Protein composition of human left ventricular myocardium from non-ischemic donor hearts [1-422 of 2535]

Transmural left ventricular wall tissue was taken from donor hearts that could not be used for transplantation. The tissue was lysed in urea buffer and analysed by label-free proteomics. These hearts served as the non-ischemic controls in a study of chronic ischemic heart failure, a condition of adverse remodeling and fibrosis after myocardial infarction.

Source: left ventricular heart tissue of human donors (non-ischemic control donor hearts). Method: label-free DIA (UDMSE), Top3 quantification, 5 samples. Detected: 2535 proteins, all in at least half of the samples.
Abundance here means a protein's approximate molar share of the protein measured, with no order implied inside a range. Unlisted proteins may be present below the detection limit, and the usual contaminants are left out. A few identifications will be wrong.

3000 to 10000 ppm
- ACO2
- ACTA1
- ACTB
- ACTN2
- ALB
- ALDOA
- ATP5F1A
- ATP5F1B
- CKM
- CKMT2
- CRYAB
- CSRP3
- DES
- FABP3
- FHL2
- FLNC
- GAPDH
- GOT1
- HADHA
- HSPB1
- IDH2
- LDB3
- LDHB
- MB
- MDH1
- MDH2
- MYBPC3
- MYH7
- MYL2
- MYL3
- SLC25A4
- TNNC1
- TNNI3
- TNNT2
- TPI1
- TPM1
- UQCRC1
- VDAC1

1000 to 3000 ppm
- ABCA13
- ACAA2
- ACADM
- ACADVL
- ACAT1
- ACOT2
- ACTA2
- ACTC1
- ACTN1
- AHNAK
- AIFM1
- AK1
- ALDH2
- ALDH4A1
- ALDOC
- ANXA2
- ANXA5
- ANXA6
- ARFGEF2
- ATP2A2
- ATP5F1C
- ATP5F1D
- ATP5MG
- ATP5PB
- ATP5PD
- ATP5PF
- ATP5PO
- C3
- CALM1
- CARMIL1
- CASK
- CASQ2
- CAVIN1
- CCDC83
- CDC42BPA
- CEP250
- CEP290
- CFL1
- CHCHD3
- CHD6
- CHD8
- CKB
- COL1A1
- COL1A2
- COL6A1
- COL6A3
- COQ9
- COX4I1
- COX5B
- COX6B1
- COX6C
- COX7A1
- COX7A2
- CRIP2
- CROCC
- CROCC2
- CRYM
- CS
- CTSD
- CYC1
- CYCS
- DCXR
- DDI1
- DECR1
- DHX30
- DLAT
- DLD
- DLST
- DNAH5
- DRC12
- DSP
- DST
- DUSP15
- ECH1
- ECHS1
- ECI1
- EEA1
- EEF1A1
- EEF1A2
- EEF2
- ENO1
- ENO3
- ETFA
- ETFB
- FBN1
- FH
- FHL1
- FKBP1A
- FSIP2
- GATD3
- GOLGA4
- GOT2
- GPI
- GSN
- GSTP1
- GTF2H1
- H2AC12
- H2BC14
- H4C1
- HADH
- HADHB
- HBA1
- HBB
- HECTD1
- HECTD4
- HP
- HSDL2
- HSP90AB1
- HSPA1A
- HSPA5
- HSPA8
- HSPA9
- HSPB6
- HSPB7
- HSPD1
- IDH3A
- IGHG4
- IK
- IMMT
- KALRN
- KAT6B
- KIAA2012
- LAMC1
- LGALS1
- LMNA
- LMO7
- MACF1
- MGST3
- MT-CO2
- MYH6
- MYOM1
- MYOM2
- MYOM3
- MYOZ2
- NDUFA2
- NDUFA4
- NDUFA9
- NDUFAB1
- NDUFB4
- NDUFS1
- NDUFS2
- NDUFS3
- NDUFV1
- NDUFV2
- NEBL
- NIN
- NNT
- OBSCN
- OGDH
- ORM1
- OXCT1
- P0DOX5, Immunoglobulin gamma-1 heavy chain
- P0DOX7, Immunoglobulin kappa light chain
- PACSIN3
- PARK7
- PDCD11
- PDHA1
- PDHB
- PDLIM5
- PEBP1
- PFKM
- PFN1
- PGAM1
- PGAM2
- PGK1
- PHF20
- PKM
- PKP2
- PPIA
- PRDX2
- PRDX3
- PRDX5
- PRDX6
- PRKDC
- PYGB
- RADIL
- ROCK2
- RYR3
- S100A1
- SAMD9L
- SASH1
- SDHA
- SERPINA1
- SERPINA3
- SETD2
- SLC25A3
- SOD1
- SOD2
- SORBS2
- SPEG
- SPTAN1
- SRL
- SSBP1
- STARD9
- SUCLG1
- SUCLG2
- SYNE1
- TACC2
- TF
- TGM2
- TMEM131L
- TPM2
- TRANK1
- TRIP11
- TTC3
- TUBA1B
- TUBA4A
- TUBA4B
- TUBB
- TUBB4B
- TUFM
- UBA52
- UQCRB
- UQCRC2
- UQCRFS1
- VCL
- VDAC2
- VDAC3
- VIM
- WDR87
- WWC3
- XIRP2
- YWHAE
- YWHAZ

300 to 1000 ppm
- ABCA12
- ACSL1
- ADH5
- AK3
- ALMS1
- ANK3
- ANKRD2
- ANKRD30A
- ANXA1
- ANXA11
- APOA1
- APOB
- ASPM
- ATP10A
- ATP12A
- ATP5ME
- ATP5MF
- ATP5MK
- BAZ2B
- BIRC6
- BLVRB
- BMS1
- C1QBP
- CAPZB
- CAV1
- CAVIN2
- CCDC144CP
- CCDC150
- CD36
- CDH2
- CEP126
- CFL2
- CISD1
- CKAP5
- COBL
- COL4A1
- COL4A2
- COL6A2
- COL6A5
- COX7C
- CRACD
- CRYBG3
- CYB5R3
- DIAPH2
- DMD
- DNAH14
- DNAH7
- DNAH9
- DOCK4
- DYNC1LI1
- DYNC2H1
- ECI2
- EIF4G1
- ETFDH
- EVI5L
- FABP5
- FGA
- FGB
- FGG
- FHDC1
- FILIP1
- FMN2
- GLRX
- GLUD1
- GOLGB1
- H1-2
- H3-3A
- HIBADH
- HNRNPH1
- HPX
- HRC
- HSP90AA1
- HSP90B2P
- HSPE1
- HSPG2
- IDH3G
- IGLC2
- JAKMIP2
- KIF5C
- LAMA2
- LAMB2
- LDHA
- LRBA
- LRP2
- LUM
- MAOB
- MCCC2
- MDN1
- MTCL1
- MYH11
- MYH14
- MYH8
- MYO5C
- MYO6
- NBEA
- NDUFA10
- NDUFA11
- NDUFA13
- NDUFA5
- NDUFA7
- NDUFA8
- NDUFB10
- NDUFB11
- NDUFB7
- NDUFB8
- NDUFB9
- NDUFS4
- NDUFS5
- NDUFS8
- NIPSNAP2
- PCMT1
- PDE4DIP
- PDLIM1
- PGM1
- PHB1
- PHB2
- PHIP
- PKHD1L1
- PLEKHA5
- PLIN4
- PLN
- PRDX1
- PRKACG
- PRKAR1A
- PRKAR2A
- PSAP
- PTPRF
- RANBP2
- SART1
- SCN2A
- SDHB
- SELENBP1
- SLC25A11
- SLC25A12
- SLMAP
- SMYD1
- SORBS1
- SPTA1
- SPTB
- SPTBN1
- SPTBN5
- SUCLA2
- SVIL
- SYNE2
- SYNPO2L
- TDRD15
- TET3
- TMOD1
- TPR
- TSC2
- UGP2
- UQCR10
- UQCRH
- UTP15
- UTRN
- VCP
- VPS13B
- WDR1
- XIRP1
- YWHAG

Among the most abundant proteins is the ventricular contractile machinery: beta-myosin heavy chain (MYH7), ventricular regulatory light chain MYL2, cardiac myosin-binding protein C, cardiac troponins I, T and C, alpha-actinin-2 and desmin. Proteins of oxidative energy metabolism are similarly abundant, including ATP synthase subunits, mitochondrial creatine kinase, heart fatty acid-binding protein and myoglobin, which fits a muscle that runs mainly on fatty acid oxidation. Albumin and hemoglobin beta come from blood retained in the tissue. Values are each protein's molar share of the total quantified protein, not absolute amounts.